Tjp2 (Uncharacterized protein) in Cavia porcellus [A0A286XCM0]

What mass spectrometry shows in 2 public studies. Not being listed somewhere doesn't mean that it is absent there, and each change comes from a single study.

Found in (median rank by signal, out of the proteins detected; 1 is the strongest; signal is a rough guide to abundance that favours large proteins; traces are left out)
* retina; #360 of 6600 (1 study)
* choroid; #560 of 6700 (1 study)
* sclera; #1100 of 6100 (1 study)

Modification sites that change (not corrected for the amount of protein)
* S178 phosphorylation (XP_013010520.2): aortic constriction plus isoproterenol heart failure vs sham control, in left ventricle free wall of guinea pig hearts: 1.4× higher (n=4)